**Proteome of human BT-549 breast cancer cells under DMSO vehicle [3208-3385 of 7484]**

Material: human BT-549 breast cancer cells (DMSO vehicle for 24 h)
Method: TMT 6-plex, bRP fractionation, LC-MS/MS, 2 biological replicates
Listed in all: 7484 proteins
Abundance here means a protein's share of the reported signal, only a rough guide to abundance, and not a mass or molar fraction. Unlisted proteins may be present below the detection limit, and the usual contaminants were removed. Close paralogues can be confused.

| rank | symbol | accession | protein name | amount (ppm) |
| --- | --- | --- | --- | --- |
| 3208 | BAD | Q92934 | Bcl2-associated agonist of cell death | 77 |
| 3209 | PRKAR1B | P31321 | cAMP-dependent protein kinase type I-beta regulatory subunit | 77 |
| 3210 | MRPL45 | Q9BRJ2 | Large ribosomal subunit protein mL45 | 77 |
| 3211 | NOSIP | Q9Y314 | Nitric oxide synthase-interacting protein | 77 |
| 3212 | LRRC57 | Q8N9N7 | Leucine-rich repeat-containing protein 57 | 77 |
| 3213 | DDX51 | Q8N8A6 | ATP-dependent RNA helicase DDX51 | 77 |
| 3214 | MTMR9 | Q96QG7 | Myotubularin-related protein 9 | 77 |
| 3215 | UBE2L3 | P68036 | Ubiquitin-conjugating enzyme E2 L3 | 77 |
| 3216 | RETSAT | Q6NUM9 | All-trans-retinol 13,14-reductase | 77 |
| 3217 | YTHDF1 | Q9BYJ9 | YTH domain-containing family protein 1 | 77 |
| 3218 | POFUT2 | Q9Y2G5 | GDP-fucose protein O-fucosyltransferase 2 | 77 |
| 3219 | TOP3A | Q13472 | DNA topoisomerase 3-alpha | 77 |
| 3220 | BRAF | P15056 | Serine/threonine-protein kinase B-raf | 77 |
| 3221 | LPCAT1 | Q8NF37 | Lysophosphatidylcholine acyltransferase 1 | 77 |
| 3222 | RNF2 | Q99496 | E3 ubiquitin-protein ligase RING2 | 77 |
| 3223 | PPIL2 | Q13356 | RING-type E3 ubiquitin-protein ligase PPIL2 | 77 |
| 3224 | KDM5B | Q9UGL1 | Lysine-specific demethylase 5B | 77 |
| 3225 | MTMR12 | Q9C0I1 | Myotubularin-related protein 12 | 77 |
| 3226 | LPCAT2 | Q7L5N7 | Lysophosphatidylcholine acyltransferase 2 | 77 |
| 3227 | MEPCE | Q7L2J0 | 7SK snRNA methylphosphate capping enzyme | 77 |
| 3228 | NVL | O15381 | Nuclear valosin-containing protein-like | 77 |
| 3229 | ACBD6 | Q9BR61 | Acyl-CoA-binding domain-containing protein 6 | 77 |
| 3230 | SMN1 | Q16637 | Survival motor neuron protein | 77 |
| 3231 | EXOSC1 | Q9Y3B2 | Exosome complex component CSL4 | 77 |
| 3232 | TOR1A | O14656 | Torsin-1A | 77 |
| 3233 | UBXN4 | Q92575 | UBX domain-containing protein 4 | 77 |
| 3234 | MRPL27 | Q9P0M9 | Large ribosomal subunit protein bL27m | 77 |
| 3235 | RNF14 | Q9UBS8 | E3 ubiquitin-protein ligase RNF14 | 77 |
| 3236 | DCAF6 | Q58WW2 | DDB1- and CUL4-associated factor 6 | 76 |
| 3237 | SOS1 | Q07889 | Son of sevenless homolog 1 | 76 |
| 3238 | CBX8 | Q9HC52 | Chromobox protein homolog 8 | 76 |
| 3239 | SAMD1 | Q6SPF0 | Sterile alpha motif domain-containing protein 1 | 76 |
| 3240 | HSD17B12 | Q53GQ0 | Very-long-chain 3-oxoacyl-CoA reductase | 76 |
| 3241 | MRPS28 | Q9Y2Q9 | Small ribosomal subunit protein bS1m | 76 |
| 3242 | URB1 | O60287 | Nucleolar pre-ribosomal-associated protein 1 | 76 |
| 3243 | PCDHB2 | Q9Y5E7 | Protocadherin beta-2 | 76 |
| 3244 | HAUS7 | Q99871 | HAUS augmin-like complex subunit 7 | 76 |
| 3245 | MIOS | Q9NXC5 | GATOR2 complex protein MIOS | 76 |
| 3246 | ATP6AP1 | Q15904 | V-type proton ATPase subunit S1 | 76 |
| 3247 | RHOG | P84095 | Rho-related GTP-binding protein RhoG | 76 |
| 3248 | PAAF1 | Q9BRP4 | Proteasomal ATPase-associated factor 1 | 76 |
| 3249 | VPS16 | Q9H269 | Vacuolar protein sorting-associated protein 16 homolog | 76 |
| 3250 | EXD2 | Q9NVH0 | Exonuclease 3'-5' domain-containing protein 2 | 76 |
| 3251 | PEG10 | Q86TG7 | Retrotransposon-derived protein PEG10 | 76 |
| 3252 | CNTLN | Q9NXG0 | Centlein | 76 |
| 3253 | NUP58 | Q9BVL2 | Nucleoporin p58/p45 | 76 |
| 3254 | DCK | P27707 | Deoxycytidine kinase | 76 |
| 3255 | CENPI | Q92674 | Centromere protein I | 76 |
| 3256 | GTF2B | Q00403 | Transcription initiation factor IIB | 76 |
| 3257 | LRRC8A | Q8IWT6 | Volume-regulated anion channel subunit LRRC8A | 76 |
| 3258 | WWTR1 | Q9GZV5 | WW domain-containing transcription regulator protein 1 | 76 |
| 3259 | MOB1B | Q7L9L4 | MOB kinase activator 1B | 75 |
| 3260 | STX4 | Q12846 | Syntaxin-4 | 75 |
| 3261 | CASP3 | P42574 | Caspase-3 | 75 |
| 3262 | SETD2 | Q9BYW2 | Histone-lysine N-methyltransferase SETD2 | 75 |
| 3263 | HS1BP3 | Q53T59 | HCLS1-binding protein 3 | 75 |
| 3264 | FAT4 | Q6V0I7 | Protocadherin Fat 4 | 75 |
| 3265 | URB2 | Q14146 | Unhealthy ribosome biogenesis protein 2 homolog | 75 |
| 3266 | EIF1 | P41567 | Eukaryotic translation initiation factor 1 | 75 |
| 3267 | TRAPPC1 | Q9Y5R8 | Trafficking protein particle complex subunit 1 | 75 |
| 3268 | CFDP1 | Q9UEE9 | Craniofacial development protein 1 | 75 |
| 3269 | INTS7 | Q9NVH2 | Integrator complex subunit 7 | 75 |
| 3270 | COX5A | P20674 | Cytochrome c oxidase subunit 5A, mitochondrial | 75 |
| 3271 | ADRM1 | Q16186 | Proteasomal ubiquitin receptor ADRM1 | 75 |
| 3272 | NGLY1 | Q96IV0 | Peptide-N(4)-(N-acetyl-beta-glucosaminyl)asparagine amidase | 75 |
| 3273 | UBFD1 | O14562 | Ubiquitin domain-containing protein UBFD1 | 75 |
| 3274 | POLR1C | O15160 | DNA-directed RNA polymerases I and III subunit RPAC1 | 75 |
| 3275 | CHP1 | Q99653 | Calcineurin B homologous protein 1 | 75 |
| 3276 | DENND10 | Q8TCE6 | DENN domain-containing protein 10 | 75 |
| 3277 | SEPTIN3 | Q9UH03 | Neuronal-specific septin-3 | 75 |
| 3278 | FMNL3 | Q8IVF7 | Formin-like protein 3 | 75 |
| 3279 | KIF7 | Q2M1P5 | Kinesin-like protein KIF7 | 75 |
| 3280 | BCAT1 | P54687 | Branched-chain-amino-acid aminotransferase, cytosolic | 75 |
| 3281 | PTPN2 | P17706 | Tyrosine-protein phosphatase non-receptor type 2 | 75 |
| 3282 | DDX52 | Q9Y2R4 | Probable ATP-dependent RNA helicase DDX52 | 75 |
| 3283 | PIP4K2C | Q8TBX8 | Phosphatidylinositol 5-phosphate 4-kinase type-2 gamma | 75 |
| 3284 | SMAP2 | Q8WU79 | Stromal membrane-associated protein 2 | 74 |
| 3285 | MRPL41 | Q8IXM3 | Large ribosomal subunit protein mL41 | 74 |
| 3286 | SQLE | Q14534 | Squalene monooxygenase | 74 |
| 3287 | MAP3K7 | O43318 | Mitogen-activated protein kinase kinase kinase 7 | 74 |
| 3288 | ABLIM1 | O14639 | Actin-binding LIM protein 1 | 74 |
| 3289 | HACD3 | Q9P035 | Very-long-chain (3R)-3-hydroxyacyl-CoA dehydratase 3 | 74 |
| 3290 | MVD | P53602 | Diphosphomevalonate decarboxylase | 74 |
| 3291 | SPIN1 | Q9Y657 | Spindlin-1 | 74 |
| 3292 | ARMT1 | Q9H993 | Damage-control phosphatase ARMT1 | 74 |
| 3293 | POLR2C | P19387 | DNA-directed RNA polymerase II subunit RPB3 | 74 |
| 3294 | NPR3 | P17342 | Atrial natriuretic peptide receptor 3 | 74 |
| 3295 | MBLAC2 | Q68D91 | Acyl-coenzyme A thioesterase MBLAC2 | 74 |
| 3296 | SNRPD3 | P62318 | Small nuclear ribonucleoprotein Sm D3 | 74 |
| 3297 | NUDT4 | Q9NZJ9 | Diphosphoinositol polyphosphate phosphohydrolase 2 | 74 |
| 3298 | ARID4B | Q4LE39 | AT-rich interactive domain-containing protein 4B | 74 |
| 3299 | CFAP298 | P57076 | Cilia- and flagella-associated protein 298 | 74 |
| 3300 | NPC1 | O15118 | NPC intracellular cholesterol transporter 1 | 74 |
| 3301 | TMEM11 | P17152 | Transmembrane protein 11, mitochondrial | 74 |
| 3302 | CLMP | Q9H6B4 | CXADR-like membrane protein | 74 |
| 3303 | LRWD1 | Q9UFC0 | Leucine-rich repeat and WD repeat-containing protein 1 | 74 |
| 3304 | IDH3G | P51553 | Isocitrate dehydrogenase [NAD] subunit gamma, mitochondrial | 74 |
| 3305 | CKB | P12277 | Creatine kinase B-type | 74 |
| 3306 | BNIP3L | O60238 | BCL2/adenovirus E1B 19 kDa protein-interacting protein 3-like | 74 |
| 3307 | ERMP1 | Q7Z2K6 | Endoplasmic reticulum metallopeptidase 1 | 74 |
| 3308 | TSN | Q15631 | Translin | 74 |
| 3309 | SEC24A | O95486 | Protein transport protein Sec24A | 74 |
| 3310 | NAPB | Q9H115 | Beta-soluble NSF attachment protein | 74 |
| 3311 | SENP3 | Q9H4L4 | Sentrin-specific protease 3 | 74 |
| 3312 | ZNF532 | Q9HCE3 | Zinc finger protein 532 | 74 |
| 3313 | UBAP1 | Q9NZ09 | Ubiquitin-associated protein 1 | 74 |
| 3314 | GATB | O75879 | Glutamyl-tRNA(Gln) amidotransferase subunit B, mitochondrial | 74 |
| 3315 | PLXNA1 | Q9UIW2 | Plexin-A1 | 74 |
| 3316 | DAPK3 | O43293 | Death-associated protein kinase 3 | 73 |
| 3317 | GDAP2 | Q9NXN4 | Ganglioside-induced differentiation-associated protein 2 | 73 |
| 3318 | MAK16 | Q9BXY0 | Protein MAK16 homolog | 73 |
| 3319 | DNAAF10 | Q96MX6 | Dynein axonemal assembly factor 10 | 73 |
| 3320 | ABHD11 | Q8NFV4 | sn-1-specific diacylglycerol lipase ABHD11 | 73 |
| 3321 | DNAJB14 | Q8TBM8 | DnaJ homolog subfamily B member 14 | 73 |
| 3322 | NGDN | Q8NEJ9 | Neuroguidin | 73 |
| 3323 | SMARCD1 | Q96GM5 | SWI/SNF-related matrix-associated actin-dependent regulator of chromatin subfamily D member 1 | 73 |
| 3324 | RMDN1 | Q96DB5 | Regulator of microtubule dynamics protein 1 | 73 |
| 3325 | VANGL1 | Q8TAA9 | Vang-like protein 1 | 73 |
| 3326 | AKT3 | Q9Y243 | RAC-gamma serine/threonine-protein kinase | 73 |
| 3327 | SYNRG | Q9UMZ2 | Synergin gamma | 73 |
| 3328 | ZDHHC20 | Q5W0Z9 | Palmitoyltransferase ZDHHC20 | 73 |
| 3329 | CHEK1 | O14757 | Serine/threonine-protein kinase Chk1 | 73 |
| 3330 | DPH2 | Q9BQC3 | 2-(3-amino-3-carboxypropyl)histidine synthase subunit 2 | 73 |
| 3331 | NDUFB8 | O95169 | NADH dehydrogenase [ubiquinone] 1 beta subcomplex subunit 8, mitochondrial | 73 |
| 3332 | KRR1 | Q13601 | KRR1 small subunit processome component homolog | 73 |
| 3333 | SLC25A22 | Q9H936 | Mitochondrial glutamate carrier 1 | 73 |
| 3334 | C1GALT1 | Q9NS00 | Glycoprotein-N-acetylgalactosamine 3-beta-galactosyltransferase 1 | 73 |
| 3335 | ZNF330 | Q9Y3S2 | Zinc finger protein 330 | 73 |
| 3336 | FUT8 | Q9BYC5 | Alpha-(1,6)-fucosyltransferase | 73 |
| 3337 | SLC25A1 | P53007 | Tricarboxylate transport protein, mitochondrial | 73 |
| 3338 | RRP15 | Q9Y3B9 | RRP15-like protein | 73 |
| 3339 | GNL3L | Q9NVN8 | Guanine nucleotide-binding protein-like 3-like protein | 73 |
| 3340 | EIF2AK4 | Q9P2K8 | eIF-2-alpha kinase GCN2 | 73 |
| 3341 | AVL9 | Q8NBF6 | Late secretory pathway protein AVL9 homolog | 73 |
| 3342 | WASH2P | Q6VEQ5 | WAS protein family homolog 2 | 73 |
| 3343 | GET3 | O43681 | ATPase GET3 | 73 |
| 3344 | GPX8 | Q8TED1 | Probable glutathione peroxidase 8 | 72 |
| 3345 | PFDN5 | Q99471 | Prefoldin subunit 5 | 72 |
| 3346 | PLTP | P55058 | Phospholipid transfer protein | 72 |
| 3347 | GSK3B | P49841 | Glycogen synthase kinase-3 beta | 72 |
| 3348 | PATJ | Q8NI35 | InaD-like protein | 72 |
| 3349 | TYK2 | P29597 | Non-receptor tyrosine-protein kinase TYK2 | 72 |
| 3350 | FCHO2 | Q0JRZ9 | F-BAR domain only protein 2 | 72 |
| 3351 | VPS41 | P49754 | Vacuolar protein sorting-associated protein 41 homolog | 72 |
| 3352 | ANAPC5 | Q9UJX4 | Anaphase-promoting complex subunit 5 | 72 |
| 3353 | BACC1 | Q8IXM2 | BPTF-associated chromatin complex component 1 | 72 |
| 3354 | RHOT2 | Q8IXI1 | Mitochondrial Rho GTPase 2 | 72 |
| 3355 | CZIB | Q9NWV4 | CXXC motif containing zinc binding protein | 72 |
| 3356 | CCDC43 | Q96MW1 | Coiled-coil domain-containing protein 43 | 72 |
| 3357 | BNIP3 | Q12983 | BCL2/adenovirus E1B 19 kDa protein-interacting protein 3 | 72 |
| 3358 | VAV3 | Q9UKW4 | Guanine nucleotide exchange factor VAV3 | 72 |
| 3359 | RBM5 | P52756 | RNA-binding protein 5 | 72 |
| 3360 | ZCCHC8 | Q6NZY4 | Zinc finger CCHC domain-containing protein 8 | 72 |
| 3361 | EIF2B2 | P49770 | Translation initiation factor eIF2B subunit beta | 72 |
| 3362 | TEX2 | Q8IWB9 | Testis-expressed protein 2 | 72 |
| 3363 | CSRP2 | Q16527 | Cysteine and glycine-rich protein 2 | 72 |
| 3364 | SMG9 | Q9H0W8 | Nonsense-mediated mRNA decay factor SMG9 | 72 |
| 3365 | NCAPG2 | Q86XI2 | Condensin-2 complex subunit G2 | 72 |
| 3366 | TAF6 | P49848 | Transcription initiation factor TFIID subunit 6 | 72 |
| 3367 | RAP2B | P61225 | Ras-related protein Rap-2b | 72 |
| 3368 | TMED7 | Q9Y3B3 | Transmembrane emp24 domain-containing protein 7 | 72 |
| 3369 | SORBS3 | O60504 | Vinexin | 72 |
| 3370 | FAM118B | Q9BPY3 | Protein FAM118B | 72 |
| 3371 | PLEKHG2 | Q9H7P9 | Pleckstrin homology domain-containing family G member 2 | 72 |
| 3372 | SPCS3 | P61009 | Signal peptidase complex subunit 3 | 72 |
| 3373 | KIAA2013 | Q8IYS2 | Uncharacterized protein KIAA2013 | 72 |
| 3374 | TBC1D23 | Q9NUY8 | TBC1 domain family member 23 | 72 |
| 3375 | RABL6 | Q3YEC7 | Rab-like protein 6 | 72 |
| 3376 | SRCAP | Q6ZRS2 | Helicase SRCAP | 71 |
| 3377 | MAP1S | Q66K74 | Microtubule-associated protein 1S | 71 |
| 3378 | UBL4A | P11441 | Ubiquitin-like protein 4A | 71 |
| 3379 | WDR41 | Q9HAD4 | WD repeat-containing protein 41 | 71 |
| 3380 | EIF2B5 | Q13144 | Translation initiation factor eIF2B subunit epsilon | 71 |
| 3381 | XPO4 | Q9C0E2 | Exportin-4 | 71 |
| 3382 | JPT1 | Q9UK76 | Jupiter microtubule associated homolog 1 | 71 |
| 3383 | NSA2 | O95478 | Ribosome biogenesis protein NSA2 homolog | 71 |
| 3384 | SPATS2 | Q86XZ4 | Spermatogenesis-associated serine-rich protein 2 | 71 |
| 3385 | LEMD2 | Q8NC56 | LEM domain-containing protein 2 | 71 |